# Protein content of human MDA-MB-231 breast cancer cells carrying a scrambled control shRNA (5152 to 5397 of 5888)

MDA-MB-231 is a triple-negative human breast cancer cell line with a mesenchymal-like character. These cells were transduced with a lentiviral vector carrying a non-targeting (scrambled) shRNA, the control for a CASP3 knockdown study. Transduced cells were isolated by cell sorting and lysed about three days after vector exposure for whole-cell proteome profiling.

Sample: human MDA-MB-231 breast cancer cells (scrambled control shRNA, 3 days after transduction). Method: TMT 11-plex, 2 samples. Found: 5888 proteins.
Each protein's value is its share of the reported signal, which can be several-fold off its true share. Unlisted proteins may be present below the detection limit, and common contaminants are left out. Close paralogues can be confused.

| gene name | description | abundance (ppm) | seen in |
| --- | --- | --- | --- |
| LTN1 | E3 ubiquitin-protein ligase listerin | 9.6 | 2/2 |
| POLR2G | DNA-directed RNA polymerase II subunit RPB7 | 9.5 | 2/2 |
| BLTP3A | Bridge-like lipid transfer protein family member 3A | 9.5 | 2/2 |
| LZTS1 | Leucine zipper putative tumor suppressor 1 | 9.5 | 1/2 |
| PRIM1 | DNA primase small subunit | 9.5 | 1/2 |
| PTP4A2 | Protein tyrosine phosphatase type IVA 2 | 9.5 | 2/2 |
| CLN5 | Bis(monoacylglycero)phosphate synthase CLN5 | 9.5 | 2/2 |
| SPATS2 | Spermatogenesis-associated serine-rich protein 2 | 9.5 | 2/2 |
| RIOX2 | Ribosomal oxygenase 2 | 9.4 | 1/2 |
| TDRD7 | Tudor domain-containing protein 7 | 9.4 | 1/2 |
| PTPN6 | Tyrosine-protein phosphatase non-receptor type 6 | 9.4 | 2/2 |
| AP3S2 | AP-3 complex subunit sigma-2 | 9.4 | 1/2 |
| FGFR4 | Fibroblast growth factor receptor 4 | 9.4 | 2/2 |
| VMA12 | Vacuolar ATPase assembly protein VMA12 | 9.4 | 2/2 |
| TYW3 | tRNA wybutosine-synthesizing protein 3 homolog | 9.4 | 2/2 |
| PTS | 6-pyruvoyl tetrahydrobiopterin synthase | 9.4 | 2/2 |
| FBXO22 | F-box only protein 22 | 9.4 | 1/2 |
| KDM3A | Lysine-specific demethylase 3A | 9.4 | 2/2 |
| XPA | DNA repair protein complementing XP-A cells | 9.4 | 2/2 |
| ACYP2 | Acylphosphatase-2 | 9.3 | 1/2 |
| DAGLB | Diacylglycerol lipase-beta | 9.3 | 2/2 |
| FADS1 | Acyl-CoA (8-3)-desaturase | 9.3 | 1/2 |
| CCDC92 | Coiled-coil domain-containing protein 92 | 9.3 | 2/2 |
| POGK | Pogo transposable element with KRAB domain | 9.3 | 1/2 |
| EAPP | E2F-associated phosphoprotein | 9.3 | 2/2 |
| PEG10 | Retrotransposon-derived protein PEG10 | 9.3 | 2/2 |
| NDUFAF8 | NADH dehydrogenase [ubiquinone] 1 alpha subcomplex assembly factor 8 | 9.3 | 2/2 |
| ATF6B | Cyclic AMP-dependent transcription factor ATF-6 beta | 9.3 | 1/2 |
| MICALL2 | MICAL-like protein 2 | 9.2 | 2/2 |
| TLK1 | Serine/threonine-protein kinase tousled-like 1 | 9.2 | 1/2 |
| CDCA5 | Sororin | 9.2 | 2/2 |
| RPL26L1 | Ribosomal protein uL24-like | 9.2 | 2/2 |
| CHTF18 | Chromosome transmission fidelity protein 18 homolog | 9.2 | 2/2 |
| CD58 | Lymphocyte function-associated antigen 3 | 9.2 | 1/2 |
| CD40 | Tumor necrosis factor receptor superfamily member 5 | 9.2 | 1/2 |
| CKAP2L | Cytoskeleton-associated protein 2-like | 9.2 | 1/2 |
| SEC11A | Signal peptidase complex catalytic subunit SEC11A | 9.2 | 2/2 |
| AMPD3 | AMP deaminase 3 | 9.2 | 2/2 |
| ASXL1 | Polycomb group protein ASXL1 | 9.2 | 2/2 |
| ASF1B | Histone chaperone ASF1B | 9.2 | 2/2 |
| DCTN6 | Dynactin subunit 6 | 9.2 | 1/2 |
| MDK | Midkine | 9.2 | 2/2 |
| UTP20 | Small subunit processome component 20 homolog | 9.1 | 2/2 |
| THBD | Thrombomodulin | 9.1 | 2/2 |
| PRMT6 | Protein arginine N-methyltransferase 6 | 9.1 | 2/2 |
| RANBP10 | Ran-binding protein 10 | 9.1 | 2/2 |
| DNAH9 | Dynein axonemal heavy chain 9 | 9.1 | 2/2 |
| SPRED1 | Sprouty-related, EVH1 domain-containing protein 1 | 9.1 | 1/2 |
| CLTCL1 | Clathrin heavy chain 2 | 9.1 | 2/2 |
| SETD1A | Histone-lysine N-methyltransferase SETD1A | 9.1 | 2/2 |
| CHCHD7 | Coiled-coil-helix-coiled-coil-helix domain-containing protein 7 | 9.1 | 2/2 |
| ACTR8 | Actin-related protein 8 | 9.1 | 1/2 |
| AGO3 | Protein argonaute-3 | 9.1 | 2/2 |
| PRKRIP1 | PRKR-interacting protein 1 | 9.1 | 1/2 |
| IFT22 | Intraflagellar transport protein 22 homolog | 9 | 2/2 |
| SHFL | Shiftless antiviral inhibitor of ribosomal frameshifting protein | 9 | 2/2 |
| KIF18A | Kinesin-like protein KIF18A | 9 | 1/2 |
| DCUN1D5 | DCN1-like protein 5 | 9 | 2/2 |
| CBLL1 | E3 ubiquitin-protein ligase Hakai | 9 | 1/2 |
| RHOT1 | Mitochondrial Rho GTPase 1 | 9 | 2/2 |
| BORCS5 | BLOC-1-related complex subunit 5 | 9 | 2/2 |
| SHOC2 | Leucine-rich repeat protein SHOC-2 | 9 | 2/2 |
| PLCH1 | 1-phosphatidylinositol 4,5-bisphosphate phosphodiesterase eta-1 | 8.9 | 1/2 |
| DNAL1 | Dynein axonemal light chain 1 | 8.9 | 2/2 |
| R3HCC1L | Coiled-coil domain-containing protein R3HCC1L | 8.9 | 2/2 |
| DNAAF2 | Protein kintoun | 8.9 | 1/2 |
| ACTN2 | Alpha-actinin-2 | 8.9 | 1/2 |
| CXCL5 | C-X-C motif chemokine 5 | 8.9 | 1/2 |
| DNAAF5 | Dynein axonemal assembly factor 5 | 8.9 | 2/2 |
| SCOC | Short coiled-coil protein | 8.9 | 2/2 |
| MAPRE3 | Microtubule-associated protein RP/EB family member 3 | 8.8 | 1/2 |
| HDAC3 | Histone deacetylase 3 | 8.8 | 2/2 |
| ARHGAP26 | Rho GTPase-activating protein 26 | 8.8 | 2/2 |
| RANGRF | Ran guanine nucleotide release factor | 8.8 | 2/2 |
| NCBP3 | Nuclear cap-binding protein subunit 3 | 8.8 | 2/2 |
| BCOR | BCL-6 corepressor | 8.8 | 2/2 |
| PARP10 | Protein mono-ADP-ribosyltransferase PARP10 | 8.8 | 2/2 |
| USF2 | Upstream stimulatory factor 2 | 8.7 | 2/2 |
| MGAT2 | Alpha-1,6-mannosyl-glycoprotein 2-beta-N-acetylglucosaminyltransferase | 8.7 | 2/2 |
| FAM111B | Serine protease FAM111B | 8.7 | 1/2 |
| INTS6 | Integrator complex subunit 6 | 8.7 | 1/2 |
| MAGT1 | Dolichyl-diphosphooligosaccharide--protein glycosyltransferase subunit MAGT1 | 8.7 | 1/2 |
| UBE2T | Ubiquitin-conjugating enzyme E2 T | 8.7 | 2/2 |
| FBXL6 | F-box/LRR-repeat protein 6 | 8.7 | 1/2 |
| GCOM2 | Putative GRINL1B complex locus protein 2 | 8.7 | 2/2 |
| DCAF6 | DDB1- and CUL4-associated factor 6 | 8.7 | 2/2 |
| UBE2E2 | Ubiquitin-conjugating enzyme E2 E2 | 8.6 | 2/2 |
| ARHGAP32 | Rho GTPase-activating protein 32 | 8.6 | 2/2 |
| PRMT7 | Protein arginine N-methyltransferase 7 | 8.6 | 2/2 |
| FNTA | Protein farnesyltransferase/geranylgeranyltransferase type-1 subunit alpha | 8.6 | 2/2 |
| ZHX3 | Zinc fingers and homeoboxes protein 3 | 8.6 | 1/2 |
| TINAGL1 | Tubulointerstitial nephritis antigen-like | 8.6 | 2/2 |
| RGS19 | Regulator of G-protein signaling 19 | 8.6 | 2/2 |
| LOX | Protein-lysine 6-oxidase | 8.6 | 1/2 |
| CDC37L1 | Hsp90 co-chaperone Cdc37-like 1 | 8.6 | 2/2 |
| PSMC3IP | Homologous-pairing protein 2 homolog | 8.6 | 2/2 |
| HABP4 | Intracellular hyaluronan-binding protein 4 | 8.6 | 1/2 |
| DCBLD2 | Discoidin, CUB and LCCL domain-containing protein 2 | 8.5 | 1/2 |
| DOCK1 | Dedicator of cytokinesis protein 1 | 8.5 | 2/2 |
| YIPF4 | Protein YIPF4 | 8.5 | 1/2 |
| FOXC1 | Forkhead box protein C1 | 8.5 | 2/2 |
| GOSR2 | Golgi SNAP receptor complex member 2 | 8.5 | 2/2 |
| ADAMTS1 | A disintegrin and metalloproteinase with thrombospondin motifs 1 | 8.5 | 2/2 |
| KIF13A | Kinesin-like protein KIF13A | 8.5 | 2/2 |
| CD99 | CD99 antigen | 8.5 | 2/2 |
| MGA | MAX gene-associated protein | 8.5 | 2/2 |
| WDR45 | WD repeat domain phosphoinositide-interacting protein 4 | 8.5 | 2/2 |
| COL5A1 | Collagen alpha-1(V) chain | 8.4 | 1/2 |
| PPP1R37 | Protein phosphatase 1 regulatory subunit 37 | 8.4 | 1/2 |
| LCOR | Ligand-dependent corepressor | 8.4 | 2/2 |
| ABCB7 | Iron-sulfur clusters transporter ABCB7, mitochondrial | 8.4 | 1/2 |
| HIP1 | Huntingtin-interacting protein 1 | 8.4 | 1/2 |
| TBC1D2B | TBC1 domain family member 2B | 8.4 | 1/2 |
| LAMTOR3 | Ragulator complex protein LAMTOR3 | 8.4 | 1/2 |
| TNC | Tenascin | 8.4 | 2/2 |
| TRIM11 | E3 ubiquitin-protein ligase TRIM11 | 8.4 | 2/2 |
| NCS1 | Neuronal calcium sensor 1 | 8.3 | 2/2 |
| ADAM17 | Disintegrin and metalloproteinase domain-containing protein 17 | 8.3 | 1/2 |
| UBR2 | E3 ubiquitin-protein ligase UBR2 | 8.3 | 2/2 |
| TTI2 | TELO2-interacting protein 2 | 8.3 | 2/2 |
| NOMO1 | BOS complex subunit NOMO1 | 8.3 | 2/2 |
| CFAP36 | Cilia- and flagella-associated protein 36 | 8.3 | 2/2 |
| CUSTOS | Protein CUSTOS | 8.3 | 2/2 |
| HRAS | GTPase HRas | 8.3 | 2/2 |
| CCZ1B | Vacuolar fusion protein CCZ1 homolog B | 8.2 | 1/2 |
| SEC61A1 | Protein transport protein Sec61 subunit alpha isoform 1 | 8.2 | 1/2 |
| ZNF292 | Zinc finger protein 292 | 8.2 | 1/2 |
| COMMD5 | COMM domain-containing protein 5 | 8.2 | 2/2 |
| CD163 | Scavenger receptor cysteine-rich type 1 protein M130 | 8.2 | 2/2 |
| WDR62 | WD repeat-containing protein 62 | 8.2 | 1/2 |
| GNAI1 | Guanine nucleotide-binding protein G(i) subunit alpha-1 | 8.1 | 2/2 |
| MB21D2 | Nucleotidyltransferase MB21D2 | 8.1 | 2/2 |
| GLRX2 | Glutaredoxin-2, mitochondrial | 8.1 | 2/2 |
| MCM3AP | Germinal-center associated nuclear protein | 8.1 | 2/2 |
| CTCFL | Transcriptional repressor CTCFL | 8.1 | 1/2 |
| NSMCE2 | E3 SUMO-protein ligase NSE2 | 8.1 | 2/2 |
| ASCC1 | Activating signal cointegrator 1 complex subunit 1 | 8.1 | 1/2 |
| MRPL51 | Large ribosomal subunit protein mL51 | 8.1 | 1/2 |
| USP28 | Ubiquitin carboxyl-terminal hydrolase 28 | 8.1 | 1/2 |
| EED | Polycomb protein EED | 8.1 | 1/2 |
| DDRGK1 | DDRGK domain-containing protein 1 | 8.1 | 2/2 |
| SCAMP1 | Secretory carrier-associated membrane protein 1 | 8 | 1/2 |
| POLR2I | DNA-directed RNA polymerase II subunit RPB9 | 8 | 2/2 |
| NBL1 | Neuroblastoma suppressor of tumorigenicity 1 | 8 | 1/2 |
| GPSM2 | G-protein-signaling modulator 2 | 8 | 2/2 |
| MARCHF5 | E3 ubiquitin-protein ligase MARCHF5 | 8 | 1/2 |
| SERGEF | Secretion-regulating guanine nucleotide exchange factor | 8 | 2/2 |
| XPO4 | Exportin-4 | 8 | 1/2 |
| APBB1 | Amyloid beta precursor protein binding family B member 1 | 8 | 1/2 |
| SLC44A1 | Choline transporter-like protein 1 | 8 | 1/2 |
| GABPB1 | GA-binding protein subunit beta-1 | 8 | 1/2 |
| C8orf82 | UPF0598 protein C8orf82 | 7.9 | 1/2 |
| TBPL2 | TATA box-binding protein-like 2 | 7.9 | 1/2 |
| MSL1 | Male-specific lethal 1 homolog | 7.9 | 2/2 |
| PPP1CC | Serine/threonine-protein phosphatase PP1-gamma catalytic subunit | 7.9 | 2/2 |
| ALAS1 | 5-aminolevulinate synthase, non-specific, mitochondrial | 7.9 | 2/2 |
| BBLN | Bublin coiled-coil protein | 7.9 | 1/2 |
| ALKBH3 | Alpha-ketoglutarate-dependent dioxygenase alkB homolog 3 | 7.8 | 2/2 |
| FABP1 | Fatty acid-binding protein, liver | 7.8 | 2/2 |
| CXADR | Coxsackievirus and adenovirus receptor | 7.8 | 2/2 |
| RETSAT | All-trans-retinol 13,14-reductase | 7.8 | 2/2 |
| COA5 | Cytochrome c oxidase assembly factor 5 | 7.8 | 1/2 |
| ANK1 | Ankyrin-1 | 7.8 | 2/2 |
| LTBP3 | Latent-transforming growth factor beta-binding protein 3 | 7.8 | 2/2 |
| HS2ST1 | Heparan sulfate 2-O-sulfotransferase 1 | 7.8 | 2/2 |
| KRT20 | Keratin, type I cytoskeletal 20 | 7.8 | 1/2 |
| SGO2 | Shugoshin 2 | 7.8 | 1/2 |
| ACBD6 | Acyl-CoA-binding domain-containing protein 6 | 7.7 | 2/2 |
| ECHDC3 | Enoyl-CoA hydratase domain-containing protein 3, mitochondrial | 7.7 | 2/2 |
| SINHCAF | SIN3-HDAC complex-associated factor | 7.7 | 2/2 |
| FBXW9 | F-box/WD repeat-containing protein 9 | 7.7 | 2/2 |
| SMAP2 | Stromal membrane-associated protein 2 | 7.7 | 1/2 |
| SCPEP1 | Retinoid-inducible serine carboxypeptidase | 7.7 | 2/2 |
| AMOTL1 | Angiomotin-like protein 1 | 7.6 | 1/2 |
| COL4A1 | Collagen alpha-1(IV) chain | 7.6 | 1/2 |
| CHCHD5 | Coiled-coil-helix-coiled-coil-helix domain-containing protein 5 | 7.6 | 2/2 |
| DLG2 | Disks large homolog 2 | 7.6 | 1/2 |
| POM121C | Nuclear envelope pore membrane protein POM 121C | 7.6 | 1/2 |
| NCAPH2 | Condensin-2 complex subunit H2 | 7.6 | 2/2 |
| FOXP1 | Forkhead box protein P1 | 7.6 | 1/2 |
| PISD | Phosphatidylserine decarboxylase proenzyme, mitochondrial | 7.6 | 1/2 |
| METTL15 | 12S rRNA N(4)-cytidine methyltransferase METTL15 | 7.6 | 2/2 |
| NEMP1 | Nuclear envelope integral membrane protein 1 | 7.6 | 2/2 |
| ARID4B | AT-rich interactive domain-containing protein 4B | 7.6 | 1/2 |
| ARB2A | Cotranscriptional regulator ARB2A | 7.6 | 1/2 |
| TNPO3 | Transportin-3 | 7.6 | 1/2 |
| ZNHIT6 | Box C/D snoRNA protein 1 | 7.6 | 2/2 |
| NOL9 | Polynucleotide 5'-hydroxyl-kinase NOL9 | 7.6 | 1/2 |
| SNCA | Alpha-synuclein | 7.6 | 1/2 |
| RAB27B | Ras-related protein Rab-27B | 7.5 | 1/2 |
| TSC22D3 | TSC22 domain family protein 3 | 7.5 | 1/2 |
| NFIB | Nuclear factor 1 B-type | 7.5 | 2/2 |
| PIBF1 | Progesterone-induced-blocking factor 1 | 7.5 | 2/2 |
| HBEGF | Proheparin-binding EGF-like growth factor | 7.5 | 2/2 |
| DDX51 | ATP-dependent RNA helicase DDX51 | 7.5 | 2/2 |
| ZBTB7A | Zinc finger and BTB domain-containing protein 7A | 7.5 | 2/2 |
| SLC7A1 | High affinity cationic amino acid transporter 1 | 7.5 | 1/2 |
| MOCS3 | Adenylyltransferase and sulfurtransferase MOCS3 | 7.5 | 1/2 |
| ARL15 | ADP-ribosylation factor-like protein 15 | 7.5 | 2/2 |
| GNPAT | Dihydroxyacetone phosphate acyltransferase | 7.4 | 1/2 |
| RPF1 | Ribosome production factor 1 | 7.4 | 2/2 |
| TFEB | Transcription factor EB | 7.4 | 1/2 |
| RAMAC | RNA guanine-N7 methyltransferase activating subunit | 7.4 | 2/2 |
| TBC1D24 | TBC1 domain family member 24 | 7.4 | 2/2 |
| PIGK | GPI-anchor transamidase | 7.4 | 2/2 |
| MTRFR | Mitochondrial translation release factor in rescue | 7.4 | 1/2 |
| DESI1 | Desumoylating isopeptidase 1 | 7.3 | 1/2 |
| FAM3A | Protein FAM3A | 7.3 | 1/2 |
| SERPINB2 | Plasminogen activator inhibitor 2 | 7.3 | 2/2 |
| PICK1 | PRKCA-binding protein | 7.3 | 2/2 |
| PLA2G15 | Lysosomal phospholipase A and acyltransferase | 7.2 | 2/2 |
| UBE4A | Ubiquitin conjugation factor E4 A | 7.2 | 1/2 |
| HROB | Homologous recombination OB-fold protein | 7.2 | 1/2 |
| POFUT2 | GDP-fucose protein O-fucosyltransferase 2 | 7.2 | 1/2 |
| MYCBP2 | E3 ubiquitin-protein ligase MYCBP2 | 7.2 | 1/2 |
| TRPT1 | tRNA 2'-phosphotransferase 1 | 7.2 | 1/2 |
| ARID1B | AT-rich interactive domain-containing protein 1B | 7.2 | 1/2 |
| REPIN1 | DNA-binding protein REPIN1 | 7.2 | 2/2 |
| UBTD2 | Ubiquitin domain-containing protein 2 | 7.2 | 2/2 |
| CARD16 | Caspase recruitment domain-containing protein 16 | 7.2 | 1/2 |
| FAIM | Fas apoptotic inhibitory molecule 1 | 7.1 | 2/2 |
| ARMC8 | Armadillo repeat-containing protein 8 | 7.1 | 1/2 |
| ILRUN | Protein ILRUN | 7.1 | 1/2 |
| FCF1 | rRNA-processing protein FCF1 homolog | 7.1 | 2/2 |
| ZBED4 | Zinc finger BED domain-containing protein 4 | 7.1 | 2/2 |
| FASTKD2 | FAST kinase domain-containing protein 2, mitochondrial | 7.1 | 1/2 |
| RMND5A | E3 ubiquitin-protein transferase RMND5A | 7.1 | 1/2 |
| TSR2 | Pre-rRNA-processing protein TSR2 homolog | 7.1 | 1/2 |
| HDAC4 | Histone deacetylase 4 | 7.1 | 1/2 |
| KIFC3 | Kinesin-like protein KIFC3 | 7.1 | 1/2 |
| CEP128 | Centrosomal protein of 128 kDa | 7.1 | 1/2 |
| MYL3 | Myosin light chain 3 | 7.1 | 1/2 |
| PON2 | Serum paraoxonase/arylesterase 2 | 7.1 | 2/2 |
| ACTA1 | Actin, alpha skeletal muscle | 7.1 | 2/2 |
| PARP14 | Protein mono-ADP-ribosyltransferase PARP14 | 7.1 | 2/2 |
| PTTG1 | Securin | 7.1 | 2/2 |
| WDR54 | WD repeat-containing protein 54 | 7.1 | 2/2 |
| FST | Follistatin | 7 | 2/2 |
| KANK4 | KN motif and ankyrin repeat domain-containing protein 4 | 7 | 2/2 |
| SMG7 | Nonsense-mediated mRNA decay factor SMG7 | 7 | 1/2 |
| SPANXC | Sperm protein associated with the nucleus on the X chromosome C | 7 | 1/2 |
| GALK2 | N-acetylgalactosamine kinase | 7 | 1/2 |
| AZI2 | 5-azacytidine-induced protein 2 | 7 | 1/2 |
| TMEM63B | Mechanosensitive cation channel TMEM63B | 7 | 1/2 |
| MPP1 | 55 kDa erythrocyte membrane protein | 7 | 2/2 |
| CASTOR2 | Cytosolic arginine sensor for mTORC1 subunit 2 | 7 | 2/2 |